## S-Adenosylhomocysteine (entries 1 to 220 of 440)

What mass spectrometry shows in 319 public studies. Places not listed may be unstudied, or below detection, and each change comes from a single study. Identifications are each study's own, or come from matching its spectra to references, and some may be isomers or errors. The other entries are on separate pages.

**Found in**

* liver (Mus musculus)	25 studies
* blood plasma (Homo sapiens)	17 studies
* blood serum (Mus musculus)	15 studies
* heart (Mus musculus)	13 studies
* blood plasma (Mus musculus)	12 studies
* infected red blood cells (Plasmodium falciparum with Homo sapiens)	12 studies
* blood serum (Homo sapiens)	11 studies
* urine (Homo sapiens)	9 studies
* kidney (Mus musculus)	9 studies
* lung (Mus musculus)	9 studies
* brain (Mus musculus)	8 studies
* K562 cells (Homo sapiens)	6 studies
* liver (Rattus norvegicus)	5 studies
* A549 cells (Homo sapiens)	4 studies
* blood (Homo sapiens)	4 studies
* left ventricle (Homo sapiens)	4 studies
* cultured cells (Escherichia coli)	3 studies
* HEK293T cells (Homo sapiens)	3 studies
* liver (Homo sapiens)	3 studies
* red blood cells (Homo sapiens)	3 studies
* gastrocnemius muscle (Mus musculus)	3 studies
* spleen (Mus musculus)	3 studies
* hippocampus (Mus musculus)	3 studies
* hippocampus (Rattus norvegicus)	3 studies
* blood plasma (Rattus norvegicus)	3 studies
* cultured cells (Saccharomyces cerevisiae)	3 studies
* skeletal muscle (Bos taurus)	2 studies
* larva (Danio rerio)	2 studies
* liver (Danio rerio)	2 studies
* breast cancer cell lines (Homo sapiens)	2 studies
* kidney cancer cell lines (Homo sapiens)	2 studies
* liver cancer cell lines (Homo sapiens)	2 studies
* prostate cancer cell lines (Homo sapiens)	2 studies
* MDA-MB-231 cells (Homo sapiens)	2 studies
* pancreas (Homo sapiens)	2 studies
* fibroblasts (Homo sapiens)	2 studies
* induced neurons (Homo sapiens)	2 studies
* multiple myeloma cells (Homo sapiens)	2 studies
* platelets (Homo sapiens)	2 studies
* U2OS cells (Homo sapiens)	2 studies
* right ventricle (Homo sapiens)	2 studies
* feces (Homo sapiens)	2 studies
* HEK293 cells (Homo sapiens)	2 studies
* cultured cells (Komagataella phaffii)	2 studies
* feces (Mus musculus)	2 studies
* placenta (Mus musculus)	2 studies
* CD8+ T cells (Mus musculus)	2 studies
* skeletal muscle (Mus musculus)	2 studies
* brown adipose tissue (Mus musculus)	2 studies
* CD4+ T cells (Mus musculus)	2 studies
* cecum (Mus musculus)	2 studies
* cerebrospinal fluid (Mus musculus)	2 studies
* cerebral cortex (Mus musculus)	2 studies
* bone marrow-derived macrophages (Mus musculus)	2 studies
* cecal contents (Mus musculus)	2 studies
* retina (Mus musculus)	2 studies
* frontal cortex (Mus musculus)	2 studies
* quadriceps muscle (Mus musculus)	2 studies
* cortex (Mus musculus)	2 studies
* hypothalamus (Rattus norvegicus)	2 studies
* right ventricle (Rattus norvegicus)	2 studies
* sea ice (microbial community)	2 studies
* edible part (Allium cepa)	1 study
* whole body (Apis mellifera)	1 study
* whole plant (Arabidopsis thaliana)	1 study
* merozoites (Babesia divergens)	1 study
* cultured cells (Bacteroides fragilis)	1 study
* root (Brassica napus with Plasmodiophora brassicae)	1 study
* whole animal (Caenorhabditis elegans)	1 study
* L1 larva (Caenorhabditis elegans)	1 study
* MDCK cells (Canis lupus familiaris)	1 study
* edible part (Capsicum annuum)	1 study
* mixed tissues (Carica papaya)	1 study
* edible part (Cicer arietinum)	1 study
* mother bulb (Corydalis yanhusuo)	1 study
* son bulb (Corydalis yanhusuo)	1 study
* brain (Danio rerio)	1 study
* eye (Danio rerio)	1 study
* fin (Danio rerio)	1 study
* heart (Danio rerio)	1 study
* intestine (Danio rerio)	1 study
* muscle (Danio rerio)	1 study
* blood serum (Danio rerio)	1 study
* fruit (Eriobotrya japonica)	1 study
* cultured cells (Fragilariopsis cylindrus)	1 study
* plant tissue (Ginkgo biloba)	1 study
* plant tissue (Glycine max)	1 study
* edible part (Glycine max)	1 study
* autonomic ganglia cancer cell lines (Homo sapiens)	1 study
* biliary tract cancer cell lines (Homo sapiens)	1 study
* bone cancer cell lines (Homo sapiens)	1 study
* central nervous system cancer cell lines (Homo sapiens)	1 study
* endometrium cancer cell lines (Homo sapiens)	1 study
* haematopoietic and lymphoid cancer cell lines (Homo sapiens)	1 study
* large intestine cancer cell lines (Homo sapiens)	1 study
* lung cancer cell lines (Homo sapiens)	1 study
* esophagus cancer cell lines (Homo sapiens)	1 study
* ovary cancer cell lines (Homo sapiens)	1 study
* pancreas cancer cell lines (Homo sapiens)	1 study
* pleura cancer cell lines (Homo sapiens)	1 study
* salivary gland cancer cell lines (Homo sapiens)	1 study
* skin cancer cell lines (Homo sapiens)	1 study
* soft tissue cancer cell lines (Homo sapiens)	1 study
* stomach cancer cell lines (Homo sapiens)	1 study
* thyroid cancer cells (Homo sapiens)	1 study
* upper aerodigestive tract cancer cell lines (Homo sapiens)	1 study
* urinary tract cancer cells (Homo sapiens)	1 study
* RKO cells (Homo sapiens)	1 study
* A549 cells (Homo sapiens with Rickettsia parkeri)	1 study
* PLC cells (Homo sapiens)	1 study
* meconium (Homo sapiens)	1 study
* colon (Homo sapiens)	1 study
* natural killer cells (Homo sapiens)	1 study
* scalp (Homo sapiens)	1 study
* keratinocytes (Homo sapiens)	1 study
* melanoma cells (Homo sapiens)	1 study
* pancreatic cyst fluid (Homo sapiens)	1 study
* BeWo cells (Homo sapiens)	1 study
* pluripotent stem cells (Homo sapiens)	1 study
* prostate (Homo sapiens)	1 study
* muscle (Homo sapiens)	1 study
* HT-29 cells (Homo sapiens)	1 study
* HepG2 cells (Homo sapiens)	1 study
* AML cell lines (Homo sapiens)	1 study
* B-cell ALL cell lines (Homo sapiens)	1 study
* B-cell lymphoma cell lines (Homo sapiens)	1 study
* CML cell lines (Homo sapiens)	1 study
* Ewing sarcoma cell lines (Homo sapiens)	1 study
* T-cell ALL cell lines (Homo sapiens)	1 study
* T-cell lymphoma cell lines (Homo sapiens)	1 study
* bile duct cancer cell lines (Homo sapiens)	1 study
* chondrosarcoma cell lines (Homo sapiens)	1 study
* colorectal cancer cell lines (Homo sapiens)	1 study
* endometrial cancer cell lines (Homo sapiens)	1 study
* esophageal cancer cell lines (Homo sapiens)	1 study
* giant cell tumor cells (Homo sapiens)	1 study
* glioma cells (Homo sapiens)	1 study
* other leukemia cell lines (Homo sapiens)	1 study
* NSCLC cell lines (Homo sapiens)	1 study
* small cell lung cancer cells (Homo sapiens)	1 study
* Burkitt lymphoma cell lines (Homo sapiens)	1 study
* diffuse large B-cell lymphoma cell lines (Homo sapiens)	1 study
* Hodgkin lymphoma cell lines (Homo sapiens)	1 study
* medulloblastoma cell lines (Homo sapiens)	1 study
* melanoma cell lines (Homo sapiens)	1 study
* mesothelioma cell lines (Homo sapiens)	1 study
* neuroblastoma cell lines (Homo sapiens)	1 study
* osteosarcoma cell lines (Homo sapiens)	1 study
* ovarian cancer cell lines (Homo sapiens)	1 study
* pancreatic cancer cell lines (Homo sapiens)	1 study
* blood serum (Homo sapiens with Plasmodium falciparum)	1 study
* jejunum lumen (Homo sapiens)	1 study
* blood platelets (Homo sapiens)	1 study
* xenograft tumor (Homo sapiens with Mus musculus)	1 study
* HaCaT cells (Homo sapiens)	1 study
* HK-2 cells (Homo sapiens)	1 study
* 786-O cells (Homo sapiens)	1 study
* 786-M1A cells (Homo sapiens)	1 study
* 786-M2A cells (Homo sapiens)	1 study
* HOG cells (Homo sapiens)	1 study
* midbrain organoids (Homo sapiens)	1 study
* neutrophils (Homo sapiens)	1 study
* fallopian tube epithelial cells (Homo sapiens)	1 study
* ovarian cancer cells (Homo sapiens)	1 study
* UOK262 cells (Homo sapiens)	1 study
* A375 cells (Homo sapiens)	1 study
* prostate tumor xenograft (Homo sapiens with Mus musculus)	1 study
* colorectal cancer cells (Homo sapiens)	1 study
* esophagus (Homo sapiens)	1 study
* KURAMOCHI cells (Homo sapiens)	1 study
* primary tumor (Homo sapiens)	1 study
* metastatic tumor (Homo sapiens)	1 study
* JHOC-5 cells (Homo sapiens)	1 study
* skin-derived cells (Homo sapiens)	1 study
* pulmonary artery smooth muscle cells (Homo sapiens)	1 study
* MDA-MB-453 cells (Homo sapiens)	1 study
* lymphoblastoid cells (Homo sapiens)	1 study
* HT-1080 cells (Homo sapiens)	1 study
* lung tumor (Homo sapiens)	1 study
* MIA PaCa-2 cells (Homo sapiens)	1 study
* iPSC-derived microglia (Homo sapiens)	1 study
* SEM cells (Homo sapiens)	1 study
* cerebrospinal fluid (Homo sapiens)	1 study
* red blood cells (Homo sapiens with Babesia divergens)	1 study
* IMR-90 cells (Homo sapiens)	1 study
* H1299 cells (Homo sapiens)	1 study
* A-498 cells (Homo sapiens)	1 study
* UMRC-2 cells (Homo sapiens)	1 study
* UMRC-6 cells (Homo sapiens)	1 study
* clear cell renal cell carcinoma (Homo sapiens)	1 study
* kidney (Homo sapiens)	1 study
* right atrium (Homo sapiens)	1 study
* cerebral cortex (Homo sapiens)	1 study
* cerebellum (Homo sapiens)	1 study
* lymphoblastoid cell lines (Homo sapiens)	1 study
* neural progenitor cells (Homo sapiens)	1 study
* iPSC-derived neural progenitor cells (Homo sapiens)	1 study
* iPSC-derived forebrain neurons (Homo sapiens)	1 study
* iPSC-derived forebrain excitatory neurons (Homo sapiens)	1 study
* 143B cells (Homo sapiens)	1 study
* 143B cells (Homo sapiens with Saccharomyces cerevisiae)	1 study
* NALM-6 cells (Homo sapiens)	1 study
* glioma stem cells (Homo sapiens)	1 study
* edible part (Lactuca sativa)	1 study
* liver (Macaca fascicularis)	1 study
* blood serum (Macaca fascicularis)	1 study
* hepatic portal vein serum (Macaca fascicularis)	1 study
* HY19636 cells (Mus musculus)	1 study
* trachea (Mus musculus)	1 study
* hindbrain (Mus musculus)	1 study
* induced pluripotent stem cells (Mus musculus)	1 study
* embryonic stem cells (Mus musculus)	1 study
* feces (Mus musculus with Bacteroides acidifaciens)	1 study
* feces (Mus musculus with Clostridia)	1 study
* feces (Mus musculus with Escherichia coli)	1 study
* NIH-3T3 cells (Mus musculus)	1 study
* glioblastoma neurospheres (Mus musculus)	1 study
* hypothalamus (Mus musculus)	1 study
* nucleus accumbens (Mus musculus)	1 study
* tumor interstitial fluid (Mus musculus)	1 study